# Sumo2 (Small ubiquitin-related modifier 2) in Mus musculus (entries 1 to 171 of 342)

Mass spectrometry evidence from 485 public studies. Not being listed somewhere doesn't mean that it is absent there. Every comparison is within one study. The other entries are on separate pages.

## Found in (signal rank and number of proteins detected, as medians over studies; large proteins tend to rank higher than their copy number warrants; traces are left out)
splenic marginal zone B cells [no. 44 of 4900 (1 study)]
marginal zone B cells [no. 45 of 4900 (1 study)]
pancreatic cancer cells [no. 63 of 7100 (1 study)]
hepatoma cells [no. 88 of 8600 (1 study)]
hematopoietic progenitor cells [no. 100 of 6600 (1 study)]
GT1-7 cells [no. 89 of 3700 (1 study)]
Pfa1 cells [no. 130 of 4100 (1 study)]
Hoxb8 progenitor cells [no. 170 of 4800 (1 study)]
Hepa 1-6 cells [no. 200 of 6100 (2 studies, 72 to 330)]
CD4+ T cells [no. 200 of 6100 (9 studies, middle half 110 to 490)]
cultured microglia [no. 240 of 7000 (1 study)]
neuroblastoma tumor [no. 260 of 8200 (2 studies, 68 to 460)]
round spermatids [no. 240 of 6100 (2 studies, 75 to 400)]
lung adenocarcinoma cells [no. 220 of 5500 (1 study)]
spermatocytes [no. 280 of 7000 (1 study)]
natural killer cells [no. 230 of 4600 (1 study)]
peritoneal exudate cells [no. 240 of 4700 (1 study)]
embryo [no. 270 of 5700 (1 study)]
CD8+ T cells [no. 300 of 6500 (11 studies, middle half 170 to 620)]
pluripotent stem cells [no. 320 of 7000 (1 study)]
mast cells [no. 310 of 6600 (1 study)]
bone marrow [no. 260 of 4400 (4 studies, 120 to 660)]
E0771 cells [no. 320 of 6000 (1 study)]
dentate gyrus granule cell layer [no. 260 of 3700 (1 study)]
RIL-175 cells [no. 200 of 1900 (1 study)]
activated splenocytes [no. 330 of 5000 (1 study)]
blastocyst [no. 300 of 4200 (5 studies, 190 to 660)]
peritoneal mast cells [no. 330 of 4700 (1 study)]
intestine [no. 420 of 7600 (3 studies, 230 to 2100)]
Paneth cells [no. 330 of 4600 (1 study)]
Paneth cells (Mus musculus with Salmonella enterica) [no. 340 of 4600 (1 study)]
Hoxb8-derived neutrophils [no. 310 of 3900 (1 study)]
retina [no. 330 of 4500 (12 studies, middle half 190 to 930)]
liver sinusoidal endothelial cells [no. 420 of 6500 (1 study)]
IMG microglial cells [no. 470 of 7700 (2 studies, 460 to 490)]
Pfa1 embryonic fibroblasts [no. 240 of 1900 (1 study)]
head [no. 420 of 5800 (1 study)]
gonadal white adipocytes [no. 480 of 7600 (1 study)]
large intestine [no. 480 of 7300 (1 study)]
spleen [no. 450 of 6300 (12 studies, middle half 240 to 760)]
microglia [no. 460 of 6100 (8 studies, middle half 240 to 470)]
neural progenitor cells [no. 280 of 2400 (3 studies, 230 to 740)]
astrocytes [no. 470 of 6200 (1 study)]
testis [no. 490 of 5900 (7 studies, 270 to 1500)]
RAW264.7 cells (Mus musculus with Streptococcus suis) [no. 360 of 2800 (1 study)]
subcutaneous white adipose tissue [no. 530 of 6100 (1 study)]
stomach [no. 590 of 7700 (3 studies, 440 to 620)]
kidney abscess (Mus musculus with Staphylococcus aureus) [no. 310 of 2100 (1 study)]
gastruloids [no. 540 of 5000 (1 study)]
bone marrow neutrophils [no. 480 of 4000 (3 studies, 390 to 930)]
kidney medullary cells [no. 490 of 4200 (1 study)]
cerebellum [no. 460 of 3500 (6 studies, 130 to 780)]
gonadal adipose tissue [no. 620 of 6400 (1 study)]
hippocampal CA pyramidal cell layer [no. 480 of 3800 (1 study)]
MPC3 cells [no. 390 of 2500 (1 study)]
blood myeloid cells [no. 610 of 6000 (1 study)]
γδT17 cells [no. 620 of 6100 (1 study)]
C2C12 myoblasts [no. 340 of 1700 (1 study)]
pre-B cells [no. 460 of 3100 (1 study)]
LM3 cells [no. 630 of 5800 (1 study)]
prostate [no. 470 of 3100 (2 studies, 180 to 760)]
neural retina [no. 660 of 6200 (2 studies, 350 to 980)]
T cells [no. 710 of 6800 (2 studies, 290 to 1100)]
MII oocytes [no. 620 of 5200 (2 studies, 580 to 660)]
abscess interface (Mus musculus with Staphylococcus aureus) [no. 410 of 2200 (1 study)]
skin [no. 660 of 5500 (2 studies, 400 to 920)]
NIH-3T3 cells [no. 630 of 5000 (6 studies, 240 to 1800)]
adipose tissue [no. 720 of 6500 (1 study)]
neocortex [no. 640 of 5100 (1 study)]
spinal cord macrophages [no. 830 of 8400 (1 study)]
late 1-cell embryo [no. 660 of 5200 (2 studies, 650 to 660)]
embryonic stem cells [no. 630 of 4900 (20 studies, middle half 310 to 1000)]
forebrain excitatory neurons [no. 620 of 4700 (1 study)]
morula [no. 450 of 2400 (4 studies, 330 to 580)]
naive CD8+ T cells [no. 630 of 4700 (2 studies, 370 to 900)]
MutuDC cells [no. 750 of 6400 (1 study)]
8-cell embryo [no. 540 of 3300 (2 studies, 380 to 700)]
BV-2 cells [no. 740 of 6000 (5 studies, 140 to 2100)]
late 2-cell embryo [no. 690 of 5200 (2 studies, 670 to 700)]
MIN6 cells [no. 880 of 8300 (1 study)]
small cell lung cancer cells [no. 760 of 5700 (1 study)]
cortical projection neurons [no. 380 of 1400 (1 study)]
AML cells [no. 760 of 5600 (1 study)]
leukemia stem cells [no. 790 of 6100 (2 studies, 340 to 1200)]
embryonic fibroblasts [no. 780 of 5900 (18 studies, middle half 300 to 1600)]
cortical GFP-negative cells [no. 650 of 3900 (2 studies, 430 to 860)]
rod photoreceptors [no. 340 of 1100 (1 study)]
saliva [no. 550 of 2700 (1 study)]
iKras PDAC cells [no. 780 of 5100 (1 study)]
Th2 cells [no. 910 of 7100 (1 study)]
corpus callosum [no. 740 of 4500 (1 study)]
cortical cultures [no. 730 of 4200 (1 study)]
cerebrospinal fluid [no. 500 of 1900 (3 studies, 290 to 920)]
aorta [no. 680 of 3600 (5 studies, 450 to 1500)]
spermatogonia [no. 880 of 5900 (2 studies, 660 to 1100)]
spinal cord stem cell cultures [no. 810 of 4900 (1 study)]
kidney cortex [no. 490 of 1800 (1 study)]
bone marrow monocytes [no. 740 of 4100 (1 study)]
intestinal organoids [no. 710 of 3600 (2 studies, 620 to 800)]
cortico-hippocampal neurons [no. 730 of 3800 (1 study)]
LSK hematopoietic stem and progenitor cells [no. 460 of 1500 (1 study)]
posterior presomitic mesoderm [no. 1000 of 7400 (1 study)]
Hoxb8-FL cells [no. 620 of 2600 (1 study)]
neural stem cells [no. 770 of 4000 (3 studies, 43 to 1600)]
T-cell blasts [no. 780 of 4100 (1 study)]
glomerular endothelial cells [no. 780 of 4000 (1 study)]
bone marrow inflammatory monocytes [no. 1000 of 6700 (1 study)]
activated B cells [no. 1100 of 7800 (2 studies, 1000 to 1200)]
EpH4 cells [no. 540 of 1800 (1 study)]
spleen T cells [no. 740 of 3300 (1 study)]
lung [no. 1000 of 6400 (12 studies, middle half 690 to 1600)]
TtT/GF cells [no. 590 of 2000 (1 study)]
right atrium [no. 1000 of 5500 (2 studies, 830 to 1200)]
lung tumor-derived cells [no. 580 of 1800 (1 study)]
skeletal muscle [no. 900 of 4200 (6 studies, 420 to 2600)]
colon absorptive progenitor cells [no. 580 of 1600 (1 study)]
left ventricle [no. 990 of 4700 (6 studies, 710 to 2300)]
left atrium [no. 1100 of 5300 (2 studies, 930 to 1200)]
lung tumor [no. 1100 of 5500 (1 study)]
spinal cord [no. 1100 of 5300 (2 studies, 960 to 1200)]
circle of Willis [no. 930 of 4000 (1 study)]
colon (Mus musculus with Citrobacter rodentium) [no. 1000 of 4700 (1 study)]
rectus femoris muscle [no. 780 of 2700 (1 study)]
cone photoreceptors [no. 510 of 1100 (1 study)]
sciatic nerve [no. 1000 of 4700 (2 studies, 350 to 1700)]
reticulocytes [no. 680 of 1900 (1 study)]
urine [no. 380 of 580 (1 study)]
heart [no. 1000 of 4100 (22 studies, middle half 740 to 1800)]
cortical neurons [no. 1100 of 4800 (6 studies, 220 to 4900)]
thymus [no. 1200 of 5700 (2 studies, 600 to 1800)]
primary neurons [no. 1500 of 9200 (1 study)]
hippocampal neurons [no. 1500 of 8000 (1 study)]
osteoclasts [no. 980 of 3400 (1 study)]
hippocampus [no. 1100 of 4700 (16 studies, middle half 740 to 1900)]
oocytes and preimplantation embryos [no. 860 of 2600 (1 study)]
cortical cultures (Mus musculus with Human alphaherpesvirus 1) [no. 1100 of 4100 (1 study)]
oocytes [no. 1100 of 3900 (2 studies, 530 to 1600)]
right ventricle [no. 1200 of 4800 (4 studies, 670 to 1700)]
colon [no. 1000 of 3400 (9 studies, middle half 880 to 1100)]
heart left ventricle [no. 1100 of 4200 (3 studies, 990 to 2900)]
gastrocnemius muscle [no. 1000 of 3400 (4 studies, 810 to 1200)]
visceral adipose tissue [no. 1400 of 6300 (2 studies, 1200 to 1500)]
anterior presomitic mesoderm [no. 1500 of 7500 (1 study)]
Y1 cells [no. 1000 of 3400 (1 study)]
reprogrammed hepatocytes [no. 1100 of 3800 (1 study)]
lung neutrophils [no. 1200 of 4000 (2 studies)]
immortalized bone marrow-derived macrophages [no. 1200 of 4300 (2 studies, 430 to 2000)]
glomerulus [no. 1200 of 4100 (4 studies, 680 to 2800)]
cortical thymic epithelial cells [no. 1000 of 2900 (1 study)]
motor cortex [no. 850 of 2100 (1 study)]
quadriceps muscle [no. 1200 of 4200 (2 studies, 960 to 1500)]
liver [no. 1300 of 4900 (39 studies, middle half 1100 to 2700)]
ovary [no. 1600 of 6900 (2 studies, 260 to 2900)]
nucleus pulposus [no. 1300 of 4300 (1 study)]
lymph node T cells [no. 1600 of 7000 (1 study)]
subcutaneous adipose tissue [no. 1500 of 6200 (2 studies, 1500 to 1600)]
hematopoietic stem cells [no. 680 of 1200 (1 study)]
back skin [no. 1200 of 3600 (1 study)]
cortical neurons (Mus musculus with West Nile virus) [no. 1400 of 4800 (1 study)]
retinal progenitor cells [no. 1400 of 4700 (1 study)]
induced regulatory T cells [no. 1300 of 3800 (1 study)]
mesangial cells [no. 1200 of 3500 (1 study)]
kidney [no. 1600 of 5500 (16 studies, middle half 990 to 2200)]
immortalized macrophages [no. 1500 of 4900 (1 study)]
soleus muscle [no. 1400 of 3900 (2 studies, 1000 to 1700)]
synovial fluid cells [no. 1200 of 3100 (1 study)]
lens fiber cells [no. 1100 of 2400 (1 study)]
somites [no. 1900 of 7500 (1 study)]
bronchoalveolar lavage fluid [no. 970 of 1900 (2 studies, 460 to 1500)]
brain [no. 1700 of 5800 (20 studies, middle half 900 to 2700)]
thoracic aorta [no. 2000 of 7900 (1 study)]